== Protein composition of human iPSC-derived neural stem cells infected with Zika virus MR766 (rows 1–248 of 1493) ==

Neural stem cells derived from human induced pluripotent stem cells, grown as monolayers or neurospheres, were infected with MR766, the African-lineage prototype strain of Zika virus first isolated in Uganda. Zika virus is a mosquito-borne flavivirus whose infection in pregnancy is linked to microcephaly, and neural progenitors are a main target. Whole-cell lysates were analysed by label-free data-independent mass spectrometry against the human proteome only, so viral proteins were not searched for.

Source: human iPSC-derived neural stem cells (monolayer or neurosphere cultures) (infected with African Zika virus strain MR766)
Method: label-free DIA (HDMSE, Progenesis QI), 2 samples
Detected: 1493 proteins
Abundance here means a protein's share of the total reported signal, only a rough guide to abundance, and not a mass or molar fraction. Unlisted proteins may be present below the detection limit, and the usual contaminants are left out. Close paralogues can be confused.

ACTG1/ACTB/DSG1/…, Actin, cytoplasmic 2; 35000 ppm
H4C1, Histone H4; 24000 ppm
GPNMB, Transmembrane glycoprotein NMB; 21000 ppm
GAPDH, Glyceraldehyde-3-phosphate dehydrogenase; 18000 ppm
CRABP1, Cellular retinoic acid-binding protein 1; 14000 ppm
UBB/UBC/UBA52, Polyubiquitin-B; 12000 ppm
VIM, Vimentin; 11000 ppm
SEC61A1, Protein transport protein Sec61 subunit alpha isoform 1; 9600 ppm
TUBB, Tubulin beta chain; 8500 ppm
NPM1, Nucleophosmin; 7600 ppm
HNRNPK, Heterogeneous nuclear ribonucleoprotein K; 7100 ppm
H1-2/H1-3/H1-1, Histone H1.2; 6800 ppm
HSPA8/BBS5, Heat shock cognate 71 kDa protein; 6500 ppm
CKB/CCDC169, Creatine kinase B-type; 6500 ppm
MAP1B, Microtubule-associated protein 1B; 6400 ppm
CFL1, Cofilin-1; 6400 ppm
HNRNPUL1, Heterogeneous nuclear ribonucleoprotein U-like protein 1; 6200 ppm
TUBB3, Tubulin beta-3 chain; 5900 ppm
PKM, Pyruvate kinase PKM; 5800 ppm
RPS4X, Small ribosomal subunit protein eS4, X isoform; 5700 ppm
TPI1, Triosephosphate isomerase; 5600 ppm
VARS1, Valine--tRNA ligase; 5600 ppm
LDHB, L-lactate dehydrogenase B chain; 5000 ppm
MIF, Macrophage migration inhibitory factor; 5000 ppm
ENO1, Alpha-enolase; 4700 ppm
PFN1, Profilin-1; 4700 ppm
HSP90AB1, Heat shock protein HSP 90-beta; 4600 ppm
H3C15, Histone H3.2; 4600 ppm
SET/SETSIP, Protein SET; 4600 ppm
HNRNPA2B1, Heterogeneous nuclear ribonucleoproteins A2/B1; 4600 ppm
PRDX2, Peroxiredoxin-2; 4600 ppm
PPIA, Peptidyl-prolyl cis-trans isomerase A; 4500 ppm
AHCYL1, S-adenosylhomocysteine hydrolase-like protein 1; 4200 ppm
H3-3A, Histone H3.3; 4100 ppm
ACTBL2, Beta-actin-like protein 2; 4000 ppm
TUBB2A, Tubulin beta-2A chain; 4000 ppm
RPS3A, Small ribosomal subunit protein eS1; 3900 ppm
HSPD1, 60 kDa heat shock protein, mitochondrial; 3900 ppm
HSPA5, Endoplasmic reticulum chaperone BiP; 3900 ppm
YWHAZ, 14-3-3 protein zeta/delta; 3800 ppm
TALDO1, Transaldolase; 3700 ppm
HNRNPU, Heterogeneous nuclear ribonucleoprotein U; 3700 ppm
MRTO4, mRNA turnover protein 4 homolog; 3600 ppm
TMSB4X, Thymosin beta-4; 3600 ppm
CALM2/CALM1/CALM3, Calmodulin-2; 3500 ppm
H3C1, Histone H3.1; 3500 ppm
HSPE1, 10 kDa heat shock protein, mitochondrial; 3500 ppm
CALR, Calreticulin; 3400 ppm
ACLY, ATP-citrate synthase; 3400 ppm
AARS1, Alanine--tRNA ligase, cytoplasmic; 3400 ppm
SRRT, Serrate RNA effector molecule homolog; 3300 ppm
RAD23B/RAD23A, UV excision repair protein RAD23 homolog B; 3200 ppm
RAN, GTP-binding nuclear protein Ran; 3200 ppm
CANX, Calnexin; 3200 ppm
HSP90AA1/HSP90AA2P, Heat shock protein HSP 90-alpha; 3200 ppm
HNRNPA1/HNRNPA1L2, Heterogeneous nuclear ribonucleoprotein A1; 3100 ppm
DPYSL5, Dihydropyrimidinase-related protein 5; 3100 ppm
ASNSD1, Asparagine synthetase domain-containing protein 1; 3000 ppm
ALDOA, Fructose-bisphosphate aldolase A; 3000 ppm
H2AC14/H2AC11/H2AC7/…, Histone H2A type 1-J; 2900 ppm
LMNB1, Lamin-B1; 2900 ppm
GSTP1, Glutathione S-transferase P; 2900 ppm
EEF2, Elongation factor 2; 2800 ppm
CYB5B, Cytochrome b5 type B; 2700 ppm
PRDX1, Peroxiredoxin-1; 2700 ppm
ATP5F1B, ATP synthase F(1) complex subunit beta, mitochondrial; 2700 ppm
TUBB2B, Tubulin beta-2B chain; 2700 ppm
H3-4, Histone H3.1t; 2700 ppm
KPNB1, Importin subunit beta-1; 2600 ppm
EIF3I, Eukaryotic translation initiation factor 3 subunit I; 2600 ppm
H1-5, Histone H1.5; 2600 ppm
XRCC6, X-ray repair cross-complementing protein 6; 2600 ppm
DDOST, Dolichyl-diphosphooligosaccharide--protein glycosyltransferase 48 kDa subunit; 2600 ppm
ATP5F1A, ATP synthase F(1) complex subunit alpha, mitochondrial; 2600 ppm
H2AC21, Histone H2A type 2-B; 2500 ppm
YWHAE, 14-3-3 protein epsilon; 2500 ppm
DHX9, ATP-dependent RNA helicase A; 2500 ppm
HSP90B1, Endoplasmin; 2500 ppm
PGK1, Phosphoglycerate kinase 1; 2400 ppm
MDH2, Malate dehydrogenase, mitochondrial; 2400 ppm
RPL12, Large ribosomal subunit protein uL11; 2400 ppm
H1-6, Histone H1t; 2400 ppm
PDIA3, Protein disulfide-isomerase A3; 2300 ppm
CCT4, T-complex protein 1 subunit delta; 2300 ppm
RPLP2, Large ribosomal subunit protein P2; 2300 ppm
DPYSL2, Dihydropyrimidinase-related protein 2; 2300 ppm
ANKRD11, Ankyrin repeat domain-containing protein 11; 2300 ppm
NCL, Nucleolin; 2300 ppm
UBA1, Ubiquitin-like modifier-activating enzyme 1; 2300 ppm
TKT, Transketolase; 2300 ppm
THTPA, Thiamine-triphosphatase; 2200 ppm
RACK1, Small ribosomal subunit protein RACK1; 2200 ppm
DECR1, 2,4-dienoyl-CoA reductase [(3E)-enoyl-CoA-producing], mitochondrial; 2200 ppm
SMARCD1, SWI/SNF-related matrix-associated actin-dependent regulator of chromatin subfamily D member 1; 2200 ppm
RPL7/SLC43A3, Large ribosomal subunit protein uL30; 2100 ppm
PTMA, Prothymosin alpha; 2100 ppm
TTBK1, Tau-tubulin kinase 1; 2100 ppm
PPIB, Peptidyl-prolyl cis-trans isomerase B; 2100 ppm
VCP, Transitional endoplasmic reticulum ATPase; 2100 ppm
NASP, Nuclear autoantigenic sperm protein; 2000 ppm
MYH10, Myosin-10; 2000 ppm
TUBA1C, Tubulin alpha-1C chain; 2000 ppm
GDI1, Rab GDP dissociation inhibitor alpha; 2000 ppm
PTBP1, Polypyrimidine tract-binding protein 1; 2000 ppm
HUWE1, E3 ubiquitin-protein ligase HUWE1; 2000 ppm
H2BC18/H2BC5/H2BC4/…, Histone H2B type 2-F; 1900 ppm
PAFAH1B3, Platelet-activating factor acetylhydrolase IB subunit alpha1; 1900 ppm
GNAS, Guanine nucleotide-binding protein G(s) subunit alpha isoforms XLas; 1900 ppm
HNRNPH1, Heterogeneous nuclear ribonucleoprotein H; 1900 ppm
PGD, 6-phosphogluconate dehydrogenase, decarboxylating; 1900 ppm
NES/ARHGEF11/INPP5B/…, Nestin; 1900 ppm
STMN1, Stathmin; 1900 ppm
RPLP1, Large ribosomal subunit protein P1; 1900 ppm
PRKDC, DNA-dependent protein kinase catalytic subunit; 1800 ppm
NAP1L1, Nucleosome assembly protein 1-like 1; 1800 ppm
HMGB1, High mobility group protein B1; 1800 ppm
FLNA, Filamin-A; 1800 ppm
PI4KA/PI4KAP1, Phosphatidylinositol 4-kinase alpha; 1800 ppm
NAP1L4, Nucleosome assembly protein 1-like 4; 1700 ppm
GDI2, Rab GDP dissociation inhibitor beta; 1700 ppm
HSPA9, Stress-70 protein, mitochondrial; 1700 ppm
FKBP4, Peptidyl-prolyl cis-trans isomerase FKBP4; 1700 ppm
FUBP1, Far upstream element-binding protein 1; 1700 ppm
SEPTIN6, Septin-6; 1700 ppm
MDK, Midkine; 1700 ppm
NME2, Nucleoside diphosphate kinase B; 1700 ppm
LDHC, L-lactate dehydrogenase C chain; 1700 ppm
HNRNPL, Heterogeneous nuclear ribonucleoprotein L; 1700 ppm
RPS2, Small ribosomal subunit protein uS5; 1700 ppm
PCDHGB4, Protocadherin gamma-B4; 1700 ppm
ZNHIT2, Zinc finger HIT domain-containing protein 2; 1700 ppm
EIF4A1, Eukaryotic initiation factor 4A-I; 1700 ppm
SUMO3/SUMO2/SUMO4, Small ubiquitin-related modifier 3; 1600 ppm
ANP32A/ANP32D, Acidic leucine-rich nuclear phosphoprotein 32 family member A; 1600 ppm
SUGCT, Succinyl-CoA:glutarate CoA-transferase; 1600 ppm
FASN, Fatty acid synthase; 1600 ppm
RPSA, Small ribosomal subunit protein uS2; 1600 ppm
IGF2BP1, Insulin-like growth factor 2 mRNA-binding protein 1; 1600 ppm
ANXA2/ANXA2P2, Annexin A2; 1600 ppm
HNRNPM, Heterogeneous nuclear ribonucleoprotein M; 1600 ppm
PRPF8, Pre-mRNA-processing-splicing factor 8; 1600 ppm
PEBP1, Phosphatidylethanolamine-binding protein 1; 1600 ppm
PDIA6, Protein disulfide-isomerase A6; 1500 ppm
VDAC1, Non-selective voltage-gated ion channel VDAC1; 1500 ppm
PTGES3, Prostaglandin E synthase 3; 1500 ppm
PAICS, Bifunctional phosphoribosylaminoimidazole carboxylase/phosphoribosylaminoimidazole succinocarboxamide synthetase; 1500 ppm
NACA/NACA4P, Nascent polypeptide-associated complex subunit alpha, muscle-specific form; 1500 ppm
PTBP3, Polypyrimidine tract-binding protein 3; 1500 ppm
RPS6KA6, Ribosomal protein S6 kinase alpha-6; 1500 ppm
PYGB, Glycogen phosphorylase, brain form; 1500 ppm
FSCN1, Fascin; 1500 ppm
PSAT1, Phosphoserine aminotransferase; 1500 ppm
ILF2, Interleukin enhancer-binding factor 2; 1400 ppm
RPS3, Small ribosomal subunit protein uS3; 1400 ppm
TCP1, T-complex protein 1 subunit alpha; 1400 ppm
SFPQ, Splicing factor, proline- and glutamine-rich; 1400 ppm
RPS18, Small ribosomal subunit protein uS13; 1400 ppm
PGM2, Phosphopentomutase; 1400 ppm
CPNE1, Copine-1; 1400 ppm
SERPINH1, Serpin H1; 1400 ppm
CCDC180, Coiled-coil domain-containing protein 180; 1400 ppm
ALDH7A1, Alpha-aminoadipic semialdehyde dehydrogenase; 1400 ppm
DHFR, Dihydrofolate reductase; 1400 ppm
MAP2, Microtubule-associated protein 2; 1400 ppm
KHDRBS1, KH domain-containing, RNA-binding, signal transduction-associated protein 1; 1300 ppm
TRAP1, Heat shock protein 75 kDa, mitochondrial; 1300 ppm
CHD3, Chromodomain-helicase-DNA-binding protein 3; 1300 ppm
MYL6, Myosin light polypeptide 6; 1300 ppm
HNRNPR, Heterogeneous nuclear ribonucleoprotein R; 1300 ppm
PDIA4, Protein disulfide-isomerase A4; 1300 ppm
PRDX5, Peroxiredoxin-5, mitochondrial; 1300 ppm
PGAM1, Phosphoglycerate mutase 1; 1300 ppm
DUSP9, Dual specificity protein phosphatase 9; 1300 ppm
PPP2R1A, Serine/threonine-protein phosphatase 2A 65 kDa regulatory subunit A alpha isoform; 1300 ppm
RTCB, RNA-splicing ligase RtcB homolog; 1300 ppm
RPS5/NF2, Small ribosomal subunit protein uS7; 1300 ppm
FLT1, Vascular endothelial growth factor receptor 1; 1300 ppm
ARF3/ARF1/ARF6, ADP-ribosylation factor 3; 1300 ppm
SEC14L6, SEC14-like protein 6; 1300 ppm
MATR3, Matrin-3; 1300 ppm
RPS6, Small ribosomal subunit protein eS6; 1300 ppm
HYOU1, Hypoxia up-regulated protein 1; 1200 ppm
PHB1, Prohibitin 1; 1200 ppm
SRSF1, Serine/arginine-rich splicing factor 1; 1200 ppm
HNRNPA3, Heterogeneous nuclear ribonucleoprotein A3; 1200 ppm
RPS12, Small ribosomal subunit protein eS12; 1200 ppm
GMFB, Glia maturation factor beta; 1200 ppm
SNRPA, U1 small nuclear ribonucleoprotein A; 1200 ppm
ACTN2, Alpha-actinin-2; 1200 ppm
AHCY, Adenosylhomocysteinase; 1200 ppm
MCM2, DNA replication licensing factor MCM2; 1200 ppm
WARS1, Tryptophan--tRNA ligase, cytoplasmic; 1200 ppm
SNRNP200, U5 small nuclear ribonucleoprotein 200 kDa helicase; 1200 ppm
CCT2, T-complex protein 1 subunit beta; 1100 ppm
TUBB1, Tubulin beta-1 chain; 1100 ppm
COTL1, Coactosin-like protein; 1100 ppm
YAP1, Transcriptional coactivator YAP1; 1100 ppm
PSMD3, 26S proteasome non-ATPase regulatory subunit 3; 1100 ppm
RPL30, Large ribosomal subunit protein eL30; 1100 ppm
TPM4, Tropomyosin alpha-4 chain; 1100 ppm
SOD1, Superoxide dismutase [Cu-Zn]; 1100 ppm
RALY, RNA-binding protein Raly; 1100 ppm
STRBP, Spermatid perinuclear RNA-binding protein; 1100 ppm
RPL14, Large ribosomal subunit protein eL14; 1100 ppm
TBCA, Tubulin-specific chaperone A; 1100 ppm
SNRPD1, Small nuclear ribonucleoprotein Sm D1; 1100 ppm
SNRPD3, Small nuclear ribonucleoprotein Sm D3; 1100 ppm
XRCC5, X-ray repair cross-complementing protein 5; 1100 ppm
KRT8, Keratin, type II cytoskeletal 8; 1100 ppm
IMMT, MICOS complex subunit MIC60; 1100 ppm
RPL5, Large ribosomal subunit protein uL18; 1100 ppm
MACROH2A1, Core histone macro-H2A.1; 1000 ppm
SAR1A, Small COPII coat GTPase SAR1A; 1000 ppm
STIP1, Stress-induced-phosphoprotein 1; 1000 ppm
RPS8, Small ribosomal subunit protein eS8; 1000 ppm
KHSRP, Far upstream element-binding protein 2; 1000 ppm
KARS1, Lysine--tRNA ligase; 1000 ppm
RPS16, Small ribosomal subunit protein uS9; 1000 ppm
CRMP1, Dihydropyrimidinase-related protein 1; 1000 ppm
PRDX6, Peroxiredoxin-6; 1000 ppm
MDH1, Malate dehydrogenase, cytoplasmic; 1000 ppm
VCL, Vinculin; 1000 ppm
HNRNPA0, Heterogeneous nuclear ribonucleoprotein A0; 1000 ppm
VPS18, Vacuolar protein sorting-associated protein 18 homolog; 1000 ppm
YWHAB/SFN, 14-3-3 protein beta/alpha; 1000 ppm
PSMA7, Proteasome subunit alpha type-7; 1000 ppm
PSMB3, Proteasome subunit beta type-3; 1000 ppm
RPL24, Large ribosomal subunit protein eL24; 1000 ppm
CCT7, T-complex protein 1 subunit eta; 1000 ppm
FUS, RNA-binding protein FUS; 1000 ppm
AK1, Adenylate kinase isoenzyme 1; 1000 ppm
CCT6A, T-complex protein 1 subunit zeta; 1000 ppm
EIF4A3, Eukaryotic initiation factor 4A-III; 1000 ppm
CCT8, T-complex protein 1 subunit theta; 990 ppm
SAFB2, Scaffold attachment factor B2; 990 ppm
RBMX, RNA-binding motif protein, X chromosome; 990 ppm
VDAC2, Non-selective voltage-gated ion channel VDAC2; 990 ppm
PRKCSH, Glucosidase 2 subunit beta; 990 ppm
CYP4F22, Ultra-long-chain fatty acid omega-hydroxylase; 990 ppm
HNRNPH3, Heterogeneous nuclear ribonucleoprotein H3; 970 ppm
ANXA6, Annexin A6; 960 ppm
PSME2, Proteasome activator complex subunit 2; 960 ppm
MARCKSL1, MARCKS-related protein; 960 ppm
PCNA, Proliferating cell nuclear antigen; 960 ppm
CAPZB, F-actin-capping protein subunit beta; 960 ppm
AKAP9, A-kinase anchor protein 9; 960 ppm
RANBP1, Ran-specific GTPase-activating protein; 950 ppm
RAP1B/RAP1BL/RAP1A, Ras-related protein Rap-1b; 940 ppm

The top of the list is dominated by actin, GAPDH, histones, vimentin, CRABP1, tubulins and MAP1B, a neural progenitor profile. The ER chaperone BiP and the Sec61 translocon subunit SEC61A1 are among the more abundant proteins; flaviviruses replicate on ER membranes. Monolayer and neurosphere cultures are pooled here.